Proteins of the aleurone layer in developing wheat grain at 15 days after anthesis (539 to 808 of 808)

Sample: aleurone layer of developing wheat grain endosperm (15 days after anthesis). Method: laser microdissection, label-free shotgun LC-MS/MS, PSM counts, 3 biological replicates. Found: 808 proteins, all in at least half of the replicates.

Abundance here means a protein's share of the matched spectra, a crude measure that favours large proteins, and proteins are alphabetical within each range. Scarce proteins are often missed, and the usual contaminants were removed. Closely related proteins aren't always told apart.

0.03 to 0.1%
A0A096UK78 (Uncharacterized protein); A0A096UKH7 (Uncharacterized protein); A0A096UKY2 (Uncharacterized protein); A0A096UKY4 (Uncharacterized protein); A0A096ULK8 (Uncharacterized protein); A0A096UMR0 (Phospho-2-dehydro-3-deoxyheptonate aldolase); A0A0C4B6Q8 (Uncharacterized protein); A0A0C4BJH4 (Uncharacterized protein); A0A1D5RQA0 (Uncharacterized protein); A0A1D5RTW5 (Uncharacterized protein); A0A1D5RU19 (Guanosine nucleotide diphosphate dissociation inhibitor); A0A1D5RUI1 (Uncharacterized protein); A0A1D5RXT4 (Uncharacterized protein); A0A1D5RXW0 (Uncharacterized protein); A0A1D5RY73 (Malate dehydrogenase); A0A1D5RY97 (Uncharacterized protein); A0A1D5RZX1 (ATP synthase subunit gamma); A0A1D5S042 (Uncharacterized protein).
A0A1D5S133 (Uncharacterized protein); A0A1D5SCP6 (Uncharacterized protein); A0A1D5SGI1 (Uncharacterized protein); A0A1D5SJM2 (Cellulose synthase); A0A1D5SJZ4 (Uncharacterized protein); A0A1D5SLW3 (Uncharacterized protein); A0A1D5SNJ5 (Uncharacterized protein); A0A1D5SQV0 (Uncharacterized protein); A0A1D5SR78 (Uncharacterized protein); A0A1D5SU27 (Uncharacterized protein); A0A1D5SW06 (Phospho-2-dehydro-3-deoxyheptonate aldolase); A0A1D5SX19 (Eukaryotic translation initiation factor 3 subunit D); A0A1D5SX97 (Uncharacterized protein); A0A1D5SY09 (Uncharacterized protein); A0A1D5SYE1 (Uncharacterized protein); A0A1D5SZ58 (Uncharacterized protein); A0A1D5T0U5 (DNA ligase); A0A1D5TAC3 (Uncharacterized protein).
A0A1D5TDT0 (Uncharacterized protein); A0A1D5TDX0 (Uncharacterized protein); A0A1D5TI83 (Uncharacterized protein); A0A1D5TJX7 (Uncharacterized protein); A0A1D5TLD8 (Uncharacterized protein); A0A1D5TLL4 (Uncharacterized protein); A0A1D5TMT3 (Uncharacterized protein); A0A1D5TPL5 (Uncharacterized protein); A0A1D5U0J8 (Uncharacterized protein); A0A1D5U0Q2 (Uncharacterized protein); A0A1D5U3H6 (Uncharacterized protein); A0A1D5U5J4 (Uncharacterized protein); A0A1D5UA15 (5-formyltetrahydrofolate cyclo-ligase); A0A1D5UBN5 (UMP-CMP kinase); A0A1D5UH15 (Uncharacterized protein); A0A1D5UH86 (Uncharacterized protein); A0A1D5UHB4 (Uncharacterized protein); A0A1D5UKX5 (Adenosylhomocysteinase).
A0A1D5ULD5 (Uncharacterized protein); A0A1D5UMA9 (Uncharacterized protein); A0A1D5URI6 (Uncharacterized protein); A0A1D5UV94 (Uncharacterized protein); A0A1D5UXN9 (Amine oxidase); A0A1D5UYZ2 (Uncharacterized protein); A0A1D5UZ81 (Uncharacterized protein); A0A1D5V2Y6 (Uncharacterized protein); A0A1D5V3F2 (Uncharacterized protein); A0A1D5V5G2 (Uncharacterized protein); A0A1D5V7R4 (Phosphotransferase); A0A1D5VCR5 (Uncharacterized protein); A0A1D5VDQ8 (Uncharacterized protein); A0A1D5VEL3 (Uncharacterized protein); A0A1D5VF15 (Pectinesterase); A0A1D5VGJ8 (Uncharacterized protein); A0A1D5VGX8 (Uncharacterized protein); A0A1D5VHJ2 (Uncharacterized protein).
A0A1D5VIQ7 (Uncharacterized protein); A0A1D5VM29 (Uncharacterized protein); A0A1D5VSD0 (Uncharacterized protein); A0A1D5VT55 (Uncharacterized protein); A0A1D5VZJ0 (Uncharacterized protein); A0A1D5W130 (Beta-adaptin-like protein); A0A1D5W2X6 (Uncharacterized protein); A0A1D5W3N0 (Malate dehydrogenase); A0A1D5W6J8 (Uncharacterized protein); A0A1D5W7D7 (Uncharacterized protein); A0A1D5W7E9 (Phosphotransferase); A0A1D5WAS5 (Uncharacterized protein); A0A1D5WCD2 (Uncharacterized protein); A0A1D5WE86 (Uncharacterized protein); A0A1D5WLE7 (Uncharacterized protein); A0A1D5WMC6 (Phosphotransferase); A0A1D5WSE2 (Ubiquitinyl hydrolase 1); A0A1D5WSN4 (FRIGIDA-like protein).
A0A1D5WTN1 (Uncharacterized protein); A0A1D5X8S0 (Uncharacterized protein); A0A1D5X9J5 (Uncharacterized protein); A0A1D5XCS5 (Uncharacterized protein); A0A1D5XDM2 (Uncharacterized protein); A0A1D5XDT1 (Uncharacterized protein); A0A1D5XF07 (Uncharacterized protein); A0A1D5XHD5 (Uncharacterized protein); A0A1D5XKL4 (Uncharacterized protein); A0A1D5XPR5 (Coatomer subunit alpha); A0A1D5XSM5 (Uncharacterized protein); A0A1D5XT66 (Uncharacterized protein); A0A1D5XYK5 (1,2-dihydroxy-3-keto-5-methylthiopentene dioxygenase); A0A1D5Y017 (Uncharacterized protein); A0A1D5Y1Y5 (Uncharacterized protein); A0A1D5Y2H8 (Uncharacterized protein); A0A1D5Y2N4 (Uncharacterized protein); A0A1D5Y386 (Uncharacterized protein).
A0A1D5Y5R2 (Uncharacterized protein); A0A1D5Y6E9 (Uncharacterized protein); A0A1D5Y818 (Uncharacterized protein); A0A1D5YAL8 (Uncharacterized protein); A0A1D5YDL9 (Uncharacterized protein); A0A1D5YGF5 (Uncharacterized protein); A0A1D5YIB0 (Uncharacterized protein); A0A1D5YK20 (Uncharacterized protein); A0A1D5YL81 (Uncharacterized protein); A0A1D5YPD0 (Uncharacterized protein); A0A1D5YRP7 (Citrate synthase); A0A1D5YSB9 (Uncharacterized protein); A0A1D5YV33 (Uncharacterized protein); A0A1D5YW19 (Uncharacterized protein); A0A1D5YWR0 (Uncharacterized protein); A0A1D5YWR2 (Succinate dehydrogenase [ubiquinone] flavoprotein subunit, mitochondrial); A0A1D5YXH6 (Uncharacterized protein); A0A1D5YXJ5 (Uncharacterized protein).
A0A1D5YYZ0 (Uncharacterized protein); A0A1D5Z461 (Uncharacterized protein); A0A1D5Z541 (Uncharacterized protein); A0A1D5Z5Z9 (Uncharacterized protein); A0A1D5Z9X7 (Uncharacterized protein); A0A1D5ZB46 (Uncharacterized protein); A0A1D5ZC02 (Uncharacterized protein); A0A1D5ZH13 (Uncharacterized protein); A0A1D5ZME3 (Uncharacterized protein); A0A1D5ZMP0 (Uncharacterized protein); A0A1D5ZQ33 (Uncharacterized protein); A0A1D5ZQF2 (Citrate synthase); A0A1D5ZZJ8 (Uncharacterized protein); A0A1D6A1B6 (Uncharacterized protein); A0A1D6AA13 (Uncharacterized protein); A0A1D6AB60 (Uncharacterized protein); A0A1D6ADQ0 (Uncharacterized protein); A0A1D6AG49 (Uncharacterized protein).
A0A1D6AH28 (Uncharacterized protein); A0A1D6AJ99 (Uncharacterized protein); A0A1D6AKK4 (Uncharacterized protein); A0A1D6AQG9 (Uncharacterized protein); A0A1D6AS38 (Uncharacterized protein); A0A1D6AT40 (Uncharacterized protein); A0A1D6AX61 (Peroxidase); A0A1D6B0B5 (Uncharacterized protein); A0A1D6B0N7 (Uncharacterized protein); A0A1D6B4Y9 (Uncharacterized protein); A0A1D6B7D9 (Uncharacterized protein); A0A1D6BC44 (Coatomer subunit beta'); A0A1D6BJE7 (Uncharacterized protein); A0A1D6BJN4 (Uncharacterized protein); A0A1D6BJZ1 (Uncharacterized protein); A0A1D6BLC4 (Uncharacterized protein); A0A1D6BMW2 (Uncharacterized protein); A0A1D6BMX1 (Uncharacterized protein).
A0A1D6BPM3 (Nicalin); A0A1D6BST6 (Uncharacterized protein); A0A1D6BTB4 (Uncharacterized protein); A0A1D6BTZ7 (Glycosyltransferase); A0A1D6BVN0 (Uncharacterized protein); A0A1D6BW43 (Uncharacterized protein); A0A1D6BY32 (Uncharacterized protein); A0A1D6BZM3 (Uncharacterized protein); A0A1D6C1Y5 (Uncharacterized protein); A0A1D6C2M3 (Phospholipase D); A0A1D6C4L4 (Uncharacterized protein); A0A1D6CEN8 (Uncharacterized protein); A0A1D6CLX4 (Uncharacterized protein); A0A1D6CT74 (Uncharacterized protein); A0A1D6CUM8 (Uncharacterized protein); A0A1D6CVD4 (Glycosyltransferases); A0A1D6CVZ8 (Uncharacterized protein); A0A1D6CY87 (Uncharacterized protein).
A0A1D6CZ63 (Uncharacterized protein); A0A1D6D332 (Uncharacterized protein); A0A1D6D350 (Uncharacterized protein); A0A1D6D3S8 (Uncharacterized protein); A0A1D6D724 (Uncharacterized protein); A0A1D6D8C7 (Uncharacterized protein); A0A1D6DCB4 (Uncharacterized protein); A0A1D6DDV5 (Beta-galactosidase); A0A1D6DFJ2 (Uncharacterized protein); A0A1D6DKE2 (Uncharacterized protein); A0A1D6DL02 (Uncharacterized protein); A0A1D6DLP5 (Uncharacterized protein); A0A1D6DM64 (Uncharacterized protein); A0A1D6RD30 (Uncharacterized protein); A0A1D6RGH5 (Uncharacterized protein); A0A1D6RJH6 (Plasma membrane ATPase); A0A1D6RSV2 (Uncharacterized protein); A0A1D6RW57 (Nuclear pore protein).
A0A1D6RW71 (Uncharacterized protein); A0A1D6RWB3 (Uncharacterized protein); A0A1D6RWH3 (Uncharacterized protein); A0A1D6RXK4 (Uncharacterized protein); A0A1D6RYG9 (Uncharacterized protein); A0A1D6RZI6 (Uncharacterized protein); A0A1D6S3B0 (Eukaryotic translation initiation factor 3 subunit E); A0A1D6S420 (Prefoldin subunit 3); A0A1D6S585 (Uncharacterized protein); A0A1D6S5I2 (Uncharacterized protein); A0A1D6S6G4 (Uncharacterized protein); A0A1D6SAS4 (Uncharacterized protein); A0A1D6SBS1 (Uncharacterized protein); A0A1D6SCX2 (Sucrose synthase); A0A1D6SDU0 (Uncharacterized protein); GA20ox-D3 (GA20ox-D3 protein); GluB3-1 (Low molecular weight glutenin subunit); LOC123039953 (Uncharacterized protein).
LOC123044590 (V-type proton ATPase subunit H); LOC123044945 (Putative SNAP receptor protein); LOC123050978 (Uncharacterized protein); LOC123051581 (Uncharacterized protein); LOC123051872 (Alpha/beta hydrolase fold-3 domain-containing protein); LOC123057740 (Actin); LOC123061720 (60S ribosomal protein L18a); LOC123090846 (14-3-3 domain-containing protein); LOC123105296 (Endoplasmic reticulum vesicle transporter C-terminal domain-containing protein); LOC123113033 (UTP--glucose-1-phosphate uridylyltransferase); LOC780601 (Vesicle-associated membrane protein-associated protein); P0CZ05 (Avenin-like b2); P16159 (Alpha-amylase/trypsin inhibitor CM16); TRAES_3BF013700070CFD_c1 (Uncharacterized protein); TRAES_3BF024200050CFD_c1 (Carboxypeptidase); TRAES_3BF064800100CFD_c1 (Histone H2A); TRAES_3BF069400020CFD_c1 (Uncharacterized protein); TRAES_3BF078000040CFD_c1 (Uncharacterized protein).
TRAES_3BF087900030CFD_c1 (Uncharacterized protein); TRAES_3BF092100120CFD_c1 (Uncharacterized protein); W4ZMV8 (Uncharacterized protein); W4ZNK5 (Uncharacterized protein); W4ZR29 (Uncharacterized protein); W4ZUV9 (Beta-hexosaminidase); W4ZZ38 (Uncharacterized protein); W4ZZP4 (Uncharacterized protein); W5A959 (Uncharacterized protein); W5AC26 (Uncharacterized protein); W5ALX2 (Uncharacterized protein); W5ALZ8 (Uncharacterized protein); W5ATC6 (Aldose 1-epimerase); W5B0R6 (Uncharacterized protein); W5BBN2 (Uncharacterized protein); W5BHJ0 (Diacylglycerol kinase); W5BPN4 (Uncharacterized protein); W5DIU6 (Uncharacterized protein).
W5DUX9 (Uncharacterized protein); W5DWX4 (Uncharacterized protein); W5DX68 (Arogenate dehydratase); W5DXJ4 (Uncharacterized protein); W5DZA0 (Uncharacterized protein); W5E789 (Uncharacterized protein); W5ELV8 (Uncharacterized protein); W5ENI9 (Uncharacterized protein); W5ENR3 (Uncharacterized protein); W5EPT4 (Uncharacterized protein); W5EXP6 (Uncharacterized protein); W5EXR5 (Uncharacterized protein); W5G6L7 (Uncharacterized protein); W5GDZ8 (4-hydroxyphenylpyruvate dioxygenase); W5H7N5 (Uncharacterized protein); W5H9H4 (Uncharacterized protein); W5HLQ5 (Uncharacterized protein); W5I3J3 (Uncharacterized protein).